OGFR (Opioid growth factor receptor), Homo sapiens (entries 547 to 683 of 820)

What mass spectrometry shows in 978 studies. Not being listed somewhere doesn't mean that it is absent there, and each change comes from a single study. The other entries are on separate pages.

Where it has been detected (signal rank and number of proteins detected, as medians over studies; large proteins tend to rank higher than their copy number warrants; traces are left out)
- synovial fibroblasts [rank 3300 of 6000 (1 study)]
- neural progenitor cells [rank 3700 of 7300 (3 studies, 2200 to 4900)]
- CD34+ bone marrow cells [rank 2700 of 4100 (1 study)]
- myotubes [rank 3000 of 4800 (1 study)]
- H9 embryonic stem cells [rank 2900 of 4600 (1 study)]
- organotypic epidermis [rank 3500 of 6700 (1 study)]
- MAST109 cells [rank 4000 of 8700 (1 study)]
- OVCAR-8 cells [rank 3500 of 6300 (2 studies, 3300 to 3600)]
- A1847 cells [rank 2900 of 4400 (1 study)]
- SK-MEL-239 cells [rank 3000 of 4700 (1 study)]
- iPSC-derived cardiac cells [rank 3600 of 6800 (1 study)]
- skin organoid epidermis [rank 3700 of 7100 (1 study)]
- ovarian clear cell carcinoma cells [rank 3500 of 6100 (1 study)]
- fibroblasts (Homo sapiens with Human betaherpesvirus 5) [rank 3700 of 6900 (1 study)]
- temporal cortex [rank 3100 of 4800 (2 studies, 2600 to 3600)]
- RC-K8 cells [rank 3900 of 7800 (1 study)]
- exocrine pancreas [rank 3700 of 6700 (1 study)]
- gastric cancer cell lines [rank 3900 of 7500 (1 study)]
- cervical squamous cell carcinoma cells [rank 3600 of 6300 (1 study)]
- pancreatic tumor [rank 4100 of 8200 (2 studies, 2900 to 5300)]
- bone marrow mesenchymal stromal cells [rank 3500 of 5800 (1 study)]
- carotid atherosclerotic plaque [rank 3000 of 4400 (1 study)]
- urinary bladder [rank 3100 of 4600 (1 study)]
- HFFF2 cells (Homo sapiens with Human betaherpesvirus 5) [rank 3800 of 6800 (1 study)]
- Huh7 xenograft tumor (Homo sapiens with Mus musculus) [rank 3000 of 4400 (1 study)]
- D283 Med cells [rank 4500 of 9600 (1 study)]
- brain organoids (Homo sapiens with Oropouche virus) [rank 3300 of 5200 (1 study)]
- substantia nigra [rank 3300 of 5200 (1 study)]
- iPSC-derived cortical neurons [rank 3400 of 5500 (2 studies, 2700 to 4100)]
- colon mucosa [rank 3100 of 4600 (2 studies, 2900 to 3400)]
- DAOY cells [rank 3600 of 5900 (2 studies, 3200 to 4000)]
- articular chondrocytes [rank 4000 of 7200 (1 study)]
- transplanted colon organoids [rank 3900 of 6700 (1 study)]
- induced neurons [rank 4200 of 7600 (3 studies, 1800 to 4300)]
- gingival fibroblasts (Homo sapiens with Human alphaherpesvirus 1) [rank 3400 of 5200 (1 study)]
- TIG-3 cells [rank 4000 of 6700 (1 study)]
- low-grade serous ovarian carcinoma cell lines [rank 3600 of 5500 (1 study)]
- MRC-5 cells [rank 3800 of 5900 (1 study)]
- SCaBER cells [rank 3600 of 5400 (1 study)]
- iPSC-derived neuronal cells [rank 4300 of 7600 (1 study)]
- pancreatic islets [rank 4100 of 6900 (1 study)]
- aortic smooth muscle cells [rank 3600 of 5300 (1 study)]
- PEO1 cells [rank 4000 of 6300 (1 study)]
- MRC-5 cells (Homo sapiens with Simian adenovirus Y25 with Severe acute respiratory syndrome coronavirus 2) [rank 3900 of 5900 (1 study)]
- pelvis bone marrow [rank 3800 of 5500 (1 study)]
- intestinal epithelial cell monolayers [rank 3800 of 5500 (1 study)]
- cerebral cortex [rank 3800 of 5600 (3 studies, 2800 to 4100)]
- left ventricle [rank 4200 of 6700 (2 studies, 3800 to 4600)]
- iPSC-derived midbrain dopaminergic neurons [rank 4200 of 6800 (2 studies, 4200 to 4300)]
- Ewing sarcoma xenograft tumors (Homo sapiens with Mus musculus) [rank 3900 of 5600 (1 study)]
- astrocytes (Homo sapiens with Severe acute respiratory syndrome coronavirus 2) [rank 3900 of 5600 (1 study)]
- kidney tubulointerstitium [rank 4300 of 6800 (1 study)]
- A549-hACE2 cells (Homo sapiens with Severe acute respiratory syndrome coronavirus 2) [rank 4300 of 6700 (1 study)]
- A549-hACE2 cells [rank 4400 of 6700 (1 study)]
- foreskin fibroblasts [rank 4500 of 7200 (1 study)]
- germinal vesicle oocytes [rank 4200 of 6000 (1 study)]
- N/TERT-1 keratinocytes [rank 4600 of 6900 (1 study)]
- hippocampal graft (Homo sapiens with Mus musculus) [rank 4900 of 7600 (1 study)]
- IMR-90 cells [rank 5000 of 7500 (1 study)]
- embryoid bodies [rank 5000 of 7200 (1 study)]

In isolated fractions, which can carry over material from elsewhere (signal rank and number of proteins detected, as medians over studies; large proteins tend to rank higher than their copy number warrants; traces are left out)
- MDA-MB-231 cells, cytosol [rank 620 of 4200 (1 study)]
- RT4 cells, amyloid fraction [rank 380 of 1300 (1 study)]
- MDS-L cells, nucleus [rank 650 of 2400 (1 study)]
- fibroblasts, cytosol (Homo sapiens with Murine respirovirus) [rank 1000 of 5900 (1 study)]
- SW480 cells, culture medium [rank 1100 of 5100 (1 study)]
- fibroblasts, cytosol [rank 1200 of 6100 (1 study)]
- LS1034 cells, culture medium [rank 1200 of 5700 (1 study)]
- HCT116 cells, cytoplasm [rank 880 of 3000 (2 studies, 810 to 940)]
- HEK293 cells, soluble fraction [rank 1100 of 4200 (1 study)]

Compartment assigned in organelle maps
- cytosol [U2OS cells, NCI-H2009 cells, Flp-In 293 cells, HEK293 cells, THP-1 cells, iNeurons, CFBE41o- cells, A549 cells]
- cytosol, including cytoskeleton [HCC827 cells, MCF7 cells, NCI-H322 cells]

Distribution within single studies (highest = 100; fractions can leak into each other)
- MDA-MB-157 cells 100, SUM149PT cells 95, MCF7 cells 90, BT-20 cells 81, down to HCC1419 cells 43
- HCC1599 cells 100, HCC2157 cells 70, HCC1937 cells 69, MDA-MB-453 cells 64, down to SUM185PE cells 47
- HT-29 cells 100, RKO cells 65, induced pluripotent stem cells 34
- OCI-AML3 cells 100, PL-21 cells 79, OCI-AML5 cells 74, THP-1 cells 72, down to HEL92.1.7 cells 26
- KYSE-270 cells 100, SU.86.86 cells 68, COR-L24 cells 56, TT cells 40
- HUVEC 100, iPSC-derived endothelial cells 49, induced pluripotent stem cells 25
- CAL-33 cells 100, SK-N-AS cells 57, Jurkat cells 42, HEK293T cells 33
- stromal vascular fraction 100, adipocytes 56, white adipose tissue 27
- HCT116 cells 100, U2OS cells 87, HEK293T cells 54, RPE1 cells 43
- SNU-387 cells 100, HepG2 cells 76, SNU-182 cells 73, HuH-6 cells 63, down to Hep3B cells 35
- MCF7 cells 100, SK-MEL-2 cells 75, NCI-H2030 cells 73, BLM cells 64, down to LPS141 cells 43
- SW1990 cells 100, HPAC cells 59, PANC-1 cells 51, MIA PaCa-2 cells 38, down to Panc 10.05 cells 26
- SNU-387 cells 100, HepG2 cells 77, SNU-182 cells 75, Huh-6 cells 64, down to Hep3B cells 36
- NCI-H23 cells culture medium 100, NCI-H1975 cells culture medium 93, NCI-H1437 cells culture medium 31
- NLF cells 100, SH-SY5Y cells 70, NBL-S cells 49
- NOMO-1 cells 100, MOLM-16 cells 58, K562 cells 43
- MDA-MB-231 cells 100, BT-549 cells 58, MCF10A cells 23

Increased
- human A549 cells | NS1 G184R vs NS1 G184 virus (F103/M106 background) | 1.9-fold (n=6)
- human A549 cells | NS1 G184R vs NS1 G184 virus (dsRNA-binding mutant, F103/M106 background) | 2.2-fold (n=6)
- human A549 cells expressing doxycycline-induced V5-tagged proteins | IFNα (500 U/ml, 16 h) vs no IFNα, in V5-EGFP expressing cells | 1.9-fold (n=3)
- human A549 cells with doxycycline-induced expression of a V5-tagged protein | interferon alpha (500 U/mL, 16 h) vs untreated, in eGFP-expressing cells | 2.9-fold (n=3)
- human A549 lung epithelial cells carrying an ISG15-promoter Renilla reporter (AIR cells) | wild-type IFN-beta 10x vs mock | 2.1-fold (n=3)
- human A549 lung epithelial cells carrying an ISG15-promoter Renilla reporter (AIR cells) | IFN-beta deltaS13 1x vs mock | 1.8-fold (n=3)
- human A549 lung epithelial cells carrying an ISG15-promoter Renilla reporter (AIR cells) | IFN-beta deltaS13 10x vs mock | 3.5-fold (n=3)
- human stem cell-derived lung alveolar type II epithelial cells | nsp15 H235A EndoU mutant vs wild-type SARS-CoV-2 (48 h) | 2-fold (n=3)
- human stem cell-derived lung alveolar type II epithelial cells | nsp15 H235A EndoU mutant vs wild-type SARS-CoV-2 (72 h) | 2.3-fold (n=3)
- human stem cell-derived lung alveolar type II epithelial cells | nsp15 K290A EndoU mutant vs wild-type SARS-CoV-2 (72 h) | 2.2-fold (n=3)
- cultured human brain endothelial cells | interferon gamma vs untreated | 1.6-fold (n=3)
- human BT-549 breast cancer cells vs human MCF-10A breast epithelial cells | BT-549 triple-negative breast cancer cells vs non-tumorigenic MCF-10A cells | 2.6-fold (n=9)
- human Calu-3 cells | SARS-CoV-2 infection (24 h) vs mock | 1.4-fold (n=3)
- human Calu-3 lung adenocarcinoma cells | ancestral SARS-CoV-2 (3 days) vs UV-inactivated ancestral virus | 1.4-fold (n=3)
- human Calu-3 lung adenocarcinoma cells | ancestral SARS-CoV-2 (3 days) vs not infected | 1.4-fold (n=3)
- human Calu-3 lung adenocarcinoma cells | alpha variant SARS-CoV-2 (3 days) vs not infected | 1.6-fold (n=3)
- human Calu-3 lung adenocarcinoma cells | ancestral SARS-CoV-2 (7 days) vs UV-inactivated ancestral virus | 1.5-fold (n=3); this study has 2 more such comparisons
- human clear cell renal cell carcinoma (ccRCC) cell line cells | STBD1 siRNA knockdown vs control siRNA | 2.5-fold (n=3)
- extracellular vesicles isolated from the interstitium of human colon tissue | colon tumour vs non-tumour mucosa | 4.1-fold (n=10)
- formalin-fixed paraffin-embedded tissue from colorectal cancer patients | primary colorectal cancer tumour vs normal colon tissue | 2-fold (n=16)
- colon tissue of patients with metastatic colorectal cancer | primary colorectal carcinoma vs normal adjacent mucosa | 2.6-fold (n=4)
- colon tissue from colorectal cancer patients | colorectal cancer tumor vs adjacent normal tissue | 2.1-fold (n=45)
- colorectal cancer patient-derived organoid cells expanded in culture | interferon gamma (600 ng/ml, 48 h) vs DMSO vehicle control | 1.9-fold (n=3)
- colorectal carcinoma tissue vs colorectal adenoma tissue | colorectal cancer vs adenoma | 1.7-fold (n=30)
- pan-cytokeratin-positive keratinocytes laser-microdissected from FFPE skin biopsies of people | toxic epidermal necrolysis vs healthy skin | 1.7-fold (n=5)
- human gingival fibroblasts cultured in vitro | HSV-1 infection 36 h vs 0 h | 2-fold (n=3)
- human gingival fibroblasts cultured in vitro | HSV-1 infection 48 h vs 0 h | 2.2-fold (n=3)
- human gingival fibroblasts cultured in vitro | HSV-1 infection 72 h vs 0 h | 2.1-fold (n=3)
- human HAP1 cells | USP18 knockout vs wild type, both treated with IFN | 2.1-fold (n=3)
- human HAP1 cells | IFNα2a vs untreated, in USP18 knockout | 3.9-fold (n=3)
- human HAP1 wild-type cells | IFNγ vs untreated | 1.5-fold (n=3)
- crude chromatin fraction of human HEK293 cells | heat shock vs control | 2.8-fold (n=3)
- human HFF-1 foreskin fibroblasts | HCMV infection (48 h) vs mock, in ZAP knockout cells | 1.7-fold (n=4)
- human iPSC-derived cells carrying doxycycline-inducible NGN2, cultured feeder-free | day 7 of neuronal induction vs undifferentiated iPSCs | 1.8-fold (n=3)
- small extracellular vesicles from the supernatant of human iPSC-derived astrocytes | TNFα and IL-1β stimulation (14 days) vs unstimulated | 2.2-fold (n=5)
- human iPSC-derived endothelial cells vs human induced pluripotent stem cells | iPSC-derived endothelial cells (day 21) vs undifferentiated iPSCs | 2-fold (n=3)
- human induced pluripotent stem cells differentiated into keratinocytes in culture | day 17 of differentiation vs day 0 | 1.5-fold (n=5)
- human KOLF2.1J iPSCs differentiated into neurons in culture | day 10 of neuronal differentiation vs undifferentiated iPSCs | 1.7-fold (n=5)
- human NGN3-inducible iPSC-derived neurons (NGN3m line) differentiated in culture | day 3 vs day 0 of doxycycline-induced NGN3 differentiation | 2.2-fold (n=3)
- human NGN3-inducible iPSC-derived neurons (NGN3m line) differentiated in culture | day 5 vs day 0 of doxycycline-induced NGN3 differentiation | 1.8-fold (n=3)
- human Ff-I01 iPSCs differentiated into hepatocyte-like cells in 2D culture | day 13 of differentiation vs day 0 iPSCs | 1.4-fold (n=3)
- human Ff-I01 iPSCs differentiated into hepatocyte-like cells in 2D culture | day 21 of differentiation vs day 0 iPSCs | 1.7-fold (n=3)
- human jejunal enteroids derived from adult stem cells | apical-out suspension culture vs Matrigel culture, both in differentiation medium for 6 days | 1.9-fold (n=4)
- human K029A melanoma cells | chronic BRAF-inhibitor resistant vs parental, both DMSO-treated | 1.4-fold (n=3)
- liver tissue of patients with metastatic colorectal cancer vs colon tissue of patients with metastatic colorectal cancer | liver metastasis vs normal adjacent colon mucosa | 3.1-fold (n=4)
- formalin-fixed paraffin-embedded liver tissue from patients with hepatocellular carcinoma | lymphocyte-rich hepatocellular carcinoma vs adjacent normal tissue | 1.8-fold (n=13)
- human LUHMES cells differentiated towards neurons in culture | day 15 of differentiation vs day 0, wild type | 2.1-fold (n=3)
- human MDA-MB-231 breast cancer cells vs human MCF-10A breast epithelial cells | MDA-MB-231 triple-negative breast cancer cells vs non-tumorigenic MCF-10A cells | 4.4-fold (n=9)
- in vitro polarized macrophages derived from blood monocytes of healthy donors | M1 polarization (LPS + IFN-gamma) vs M2 polarization (IL-4 + IL-13) | 1.6-fold (n=3)